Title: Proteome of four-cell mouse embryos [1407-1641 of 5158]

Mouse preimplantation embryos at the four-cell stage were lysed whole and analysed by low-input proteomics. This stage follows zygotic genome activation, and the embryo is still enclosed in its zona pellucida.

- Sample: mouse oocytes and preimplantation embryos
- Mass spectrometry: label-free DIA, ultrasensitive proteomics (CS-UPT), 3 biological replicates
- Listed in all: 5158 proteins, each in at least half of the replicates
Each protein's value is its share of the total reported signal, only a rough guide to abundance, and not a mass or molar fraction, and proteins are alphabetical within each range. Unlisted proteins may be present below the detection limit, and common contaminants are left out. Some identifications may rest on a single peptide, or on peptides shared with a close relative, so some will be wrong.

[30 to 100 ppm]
- Abcf2, ATP-binding cassette sub-family F member 2
- Abhd10, Palmitoyl-protein thioesterase ABHD10, mitochondrial
- Abhd13, Protein ABHD13
- Abi1, Abl interactor 1
- Abraxas2, BRISC complex subunit Abraxas 2
- Acad9, Complex I assembly factor ACAD9, mitochondrial
- Acat2, Acetyl-CoA acetyltransferase, cytosolic
- Acot9, Acyl-coenzyme A thioesterase 9, mitochondrial
- Acp6, Lysophosphatidic acid phosphatase type 6
- Add2, Beta-adducin
- Ahcyl2, Putative adenosylhomocysteinase 3
- Ahsa2, Activator of 90 kDa heat shock protein ATPase homolog 2
- Aimp1, Aminoacyl tRNA synthase complex-interacting multifunctional protein 1
- Akr1b7, Aldo-keto reductase family 1 member B7
- Akr1b8, Aldose reductase-related protein 2
- Akt3, RAC-gamma serine/threonine-protein kinase
- Alad, Delta-aminolevulinic acid dehydratase
- Aldh5a1, Succinate-semialdehyde dehydrogenase, mitochondrial
- Anln, Anillin
- Ap2s1, AP-2 complex subunit sigma
- Armc1, Armadillo repeat-containing protein 1
- Aspm, Abnormal spindle-like microcephaly-associated protein homolog
- Atp5f1e, ATP synthase F(1) complex subunit epsilon, mitochondrial
- Atp6ap1, V-type proton ATPase subunit S1
- Bclaf1, Bcl-2-associated transcription factor 1
- Bzw1, eIF5-mimic protein 2
- Cad, Multifunctional protein CAD
- Cap1, Adenylyl cyclase-associated protein 1
- Cc2d1a, Coiled-coil and C2 domain-containing protein 1A
- Cd2bp2, CD2 antigen cytoplasmic tail-binding protein 2
- Cdc42bpb, Serine/threonine-protein kinase MRCK beta
- Cdc5l, Cell division cycle 5-like protein
- Cenpe, Centromere-associated protein E
- Cep55, Centrosomal protein of 55 kDa
- Chek1, Serine/threonine-protein kinase Chk1
- Chka, Choline kinase alpha
- Clns1a, Methylosome subunit pICln
- Cmtr2, Cap-specific mRNA (nucleoside-2'-O-)-methyltransferase 2
- Cnn3, Calponin-3
- Cobll1, Cordon-bleu protein-like 1
- Csnk2a2, Casein kinase II subunit alpha'
- Csrp1, Cysteine and glycine-rich protein 1
- Cutc, Copper homeostasis protein cutC homolog
- Cyth2, Cytohesin-2
- Dctn3, Dynactin subunit 3
- Ddx17, Probable ATP-dependent RNA helicase DDX17
- Ddx42, ATP-dependent RNA helicase DDX42
- Ddx46, Probable ATP-dependent RNA helicase DDX46
- Denr, Density-regulated protein
- Dkc1, H/ACA ribonucleoprotein complex subunit DKC1
- Dnajb11, DnaJ homolog subfamily B member 11
- Dnajb4, DnaJ homolog subfamily B member 4
- Dnajc19, Mitochondrial import inner membrane translocase subunit TIM14
- Dppa2, Developmental pluripotency-associated protein 2
- Drg1, Developmentally-regulated GTP-binding protein 1
- Eefsec, Selenocysteine-specific elongation factor
- Ei24, Etoposide-induced protein 2.4
- Eif2ak4, eIF-2-alpha kinase GCN2
- Eif3b, Eukaryotic translation initiation factor 3 subunit B
- Eif3h, Eukaryotic translation initiation factor 3 subunit H
- Eif4e1b, Eukaryotic translation initiation factor 4E type 1B
- Eno3, Beta-enolase
- Ern1, Serine/threonine-protein kinase/endoribonuclease IRE1
- Fam114a2, Protein FAM114A2
- Fam98a, Protein FAM98A
- Fbl, rRNA 2'-O-methyltransferase fibrillarin
- Fbp2, Fructose-1,6-bisphosphatase isozyme 2
- Gabpb1, GA-binding protein subunit beta-1
- Gga3, ADP-ribosylation factor-binding protein GGA3
- Gja1, Gap junction alpha-1 protein
- Gnb2, Guanine nucleotide-binding protein G(I)/G(S)/G(T) subunit beta-2
- Gorasp2, Golgi reassembly-stacking protein 2
- Grpel1, GrpE protein homolog 1, mitochondrial
- Gss, Glutathione synthetase
- H1.8, Histone H1.8
- Hddc2, 5'-deoxynucleotidase HDDC2
- Hid1, Protein HID1
- Hint2, Adenosine 5'-monophosphoramidase HINT2
- Hip1r, Huntingtin-interacting protein 1-related protein
- Hmga2, High mobility group protein HMGI-C
- Hspa1b/Hspa1a, Heat shock 70 kDa protein 1B
- Htra1, Serine protease HTRA1
- Iars2, Isoleucine--tRNA ligase, mitochondrial
- Ide, Insulin-degrading enzyme
- Ift56, Intraflagellar transport protein 56
- Igf2bp3, Insulin-like growth factor 2 mRNA-binding protein 3
- Igf2r, Cation-independent mannose-6-phosphate receptor
- Igsf8, Immunoglobulin superfamily member 8
- Itga6, Integrin alpha-6
- Itgav, Integrin alpha-V
- Khdrbs1, KH domain-containing, RNA-binding, signal transduction-associated protein 1
- Kiaa2013, Uncharacterized protein KIAA2013
- Kif14, Kinesin-like protein KIF14
- Kif2a, Kinesin-like protein KIF2A
- Kif2c, Kinesin-like protein KIF2C
- Kpna4, Importin subunit alpha-3
- Lhfpl2, LHFPL tetraspan subfamily member 2 protein
- Limk2, LIM domain kinase 2
- Lmna, Prelamin-A/C
- Lrrc8e, Volume-regulated anion channel subunit LRRC8E
- Lsm14b, Protein LSM14 homolog B
- Lsm2, U6 snRNA-associated Sm-like protein LSm2
- Lsr, Lipolysis-stimulated lipoprotein receptor
- Lztfl1, Leucine zipper transcription factor-like protein 1
- Mars1, Methionine--tRNA ligase, cytoplasmic
- Me1, NADP-dependent malic enzyme
- Mgp, Matrix Gla protein
- Mindy3, Ubiquitin carboxyl-terminal hydrolase MINDY-3
- Myg1, MYG1 exonuclease
- Naa15, N-alpha-acetyltransferase 15, NatA auxiliary subunit
- Naa16, N-alpha-acetyltransferase 16, NatA auxiliary subunit
- Nae1, NEDD8-activating enzyme E1 regulatory subunit
- Nampt, Nicotinamide phosphoribosyltransferase
- Nbr1, Next to BRCA1 gene 1 protein
- Ndufa12, NADH dehydrogenase [ubiquinone] 1 alpha subcomplex subunit 12
- Ndufa7, NADH dehydrogenase [ubiquinone] 1 alpha subcomplex subunit 7
- Ndufa9, NADH dehydrogenase [ubiquinone] 1 alpha subcomplex subunit 9, mitochondrial
- Ndufaf4, NADH dehydrogenase [ubiquinone] 1 alpha subcomplex assembly factor 4
- Ndufb3, NADH dehydrogenase [ubiquinone] 1 beta subcomplex subunit 3
- Ndufb4, NADH dehydrogenase [ubiquinone] 1 beta subcomplex subunit 4
- Ndufb8, NADH dehydrogenase [ubiquinone] 1 beta subcomplex subunit 8, mitochondrial
- Nek3, Serine/threonine-protein kinase Nek3
- Nmral1, NmrA-like family domain-containing protein 1
- Nr2c1, Nuclear receptor subfamily 2 group C member 1
- Nudt9, ADP-ribose pyrophosphatase, mitochondrial
- Nup107, Nuclear pore complex protein Nup107
- Ociad1, OCIA domain-containing protein 1
- Pak2, Serine/threonine-protein kinase PAK 2
- Pard3, Partitioning defective 3 homolog
- Pex11b, Peroxisomal membrane protein 11B
- Pex5, Peroxisomal targeting signal 1 receptor
- Pex6, Peroxisomal ATPase PEX6
- Pfkm, ATP-dependent 6-phosphofructokinase, muscle type
- Phf5a, PHD finger-like domain-containing protein 5A
- Pi4k2a, Phosphatidylinositol 4-kinase type 2-alpha
- Pip4k2c, Phosphatidylinositol 5-phosphate 4-kinase type-2 gamma
- Pkp1, Plakophilin-1
- Plat, Tissue-type plasminogen activator
- Plk1, Serine/threonine-protein kinase PLK1
- Ppif, Peptidyl-prolyl cis-trans isomerase F, mitochondrial
- Ppih, Peptidyl-prolyl cis-trans isomerase H
- Ppp2cb, Serine/threonine-protein phosphatase 2A catalytic subunit beta isoform
- Ppp2r5c, Serine/threonine-protein phosphatase 2A 56 kDa regulatory subunit gamma isoform
- Pqbp1, Polyglutamine-binding protein 1
- Prkaca, cAMP-dependent protein kinase catalytic subunit alpha
- Prkcd, Protein kinase C delta type
- Psmd7, 26S proteasome non-ATPase regulatory subunit 7
- Ptgfrn, Prostaglandin F2 receptor negative regulator
- Ptpa, Serine/threonine-protein phosphatase 2A activator
- Ptpn18, Tyrosine-protein phosphatase non-receptor type 18
- Pts, 6-pyruvoyl tetrahydrobiopterin synthase
- Pttg1ip, Pituitary tumor-transforming gene 1 protein-interacting protein
- Q3UE31, Uncharacterized protein KIAA0930 homolog
- Rab12, Ras-related protein Rab-12
- Rab22a, Ras-related protein Rab-22A
- Rab27a, Ras-related protein Rab-27A
- Rap1b, Ras-related protein Rap-1b
- Rasa2, Ras GTPase-activating protein 2
- Rbbp7, Histone-binding protein RBBP7
- Rcc1, Regulator of chromosome condensation
- Reps1, RalBP1-associated Eps domain-containing protein 1
- Rock1, Rho-associated protein kinase 1
- Romo1, Reactive oxygen species modulator 1
- Rpa2, Replication protein A 32 kDa subunit
- Rpa3, Replication protein A 14 kDa subunit
- Rpl28, Large ribosomal subunit protein eL28
- Rpl30, Large ribosomal subunit protein eL30
- Rpl38, Large ribosomal subunit protein eL38
- Rpl39, Large ribosomal subunit protein eL39
- Rpl9, Large ribosomal subunit protein uL6
- Rplp2, Large ribosomal subunit protein P2
- Rpn2, Dolichyl-diphosphooligosaccharide--protein glycosyltransferase subunit 2
- Rps15a, Small ribosomal subunit protein uS8
- Rps29, Small ribosomal subunit protein uS14
- RTRAF, RNA transcription, translation and transport factor protein
- Safb, Scaffold attachment factor B1
- Sdcbp, Syntenin-1
- Sec16a, Protein transport protein Sec16A
- Sephs2, Selenide, water dikinase 2
- Sf3b3, Splicing factor 3B subunit 3
- Slc25a20, Mitochondrial carnitine/acylcarnitine carrier protein
- Slc25a35, Solute carrier family 25 member 35
- Slco3a1, Solute carrier organic anion transporter family member 3A1
- Snrnp200, U5 small nuclear ribonucleoprotein 200 kDa helicase
- Snrpd3, Small nuclear ribonucleoprotein Sm D3
- Snx18, Sorting nexin-18
- Spag1, Sperm-associated antigen 1
- Srpk1, SRSF protein kinase 1
- Srpra, Signal recognition particle receptor subunit alpha
- Srsf5, Serine/arginine-rich splicing factor 5
- Stambp, STAM-binding protein
- Stx5, Syntaxin-5
- Taf7, Transcription initiation factor TFIID subunit 7
- Tcl1b4, Protein TCL1B4
- Tdrkh, Tudor and KH domain-containing protein
- Tecr, Very-long-chain enoyl-CoA reductase
- Teddm1a, Transmembrane epididymal protein 1A
- Tm9sf4, Transmembrane 9 superfamily member 4
- Tmem245, Transmembrane protein 245
- Tnfaip8, Tumor necrosis factor alpha-induced protein 8
- Tnks1bp1, 182 kDa tankyrase-1-binding protein
- Tonsl, Tonsoku-like protein
- Trappc13, Trafficking protein particle complex subunit 13
- Trim43a, Tripartite motif-containing protein 43A
- Trip12, E3 ubiquitin-protein ligase TRIP12
- Ttc39a, Tetratricopeptide repeat protein 39A
- Tuba1c, Tubulin alpha-1C chain
- Twf1, Twinfilin-1
- Uap1, UDP-N-acetylhexosamine pyrophosphorylase
- Ube2d2, Ubiquitin-conjugating enzyme E2 D2
- Ube2t, Ubiquitin-conjugating enzyme E2 T
- Ube2w, Ubiquitin-conjugating enzyme E2 W
- Ube3a, Ubiquitin-protein ligase E3A
- Ubl5, Ubiquitin-like protein 5
- Ubl7, Ubiquitin-like protein 7
- Ubr3, E3 ubiquitin-protein ligase UBR3
- Uck2, Uridine-cytidine kinase 2
- Ufd1, Ubiquitin recognition factor in ER-associated degradation protein 1
- Ufl1, E3 UFM1-protein ligase 1
- Uvrag, UV radiation resistance-associated protein
- Vdac1, Non-selective voltage-gated ion channel VDAC1
- Vkorc1, Vitamin K epoxide reductase complex subunit 1
- Vps33b, Vacuolar protein sorting-associated protein 33B
- Wbp2, WW domain-binding protein 2
- Wdr26, WD repeat-containing protein 26
- Wsb1, WD repeat and SOCS box-containing protein 1
- Wtap, Pre-mRNA-splicing regulator WTAP
- Xrn2, 5'-3' exoribonuclease 2
- Yars1, Tyrosine--tRNA ligase, cytoplasmic
- Yipf1, Protein YIPF1
- Ythdc1, YTH domain-containing protein 1
- Ythdf3, YTH domain-containing family protein 3
- Zbtb8os, Protein archease
- Zc3h6, Zinc finger CCCH domain-containing protein 6
- Zfyve16, Zinc finger FYVE domain-containing protein 16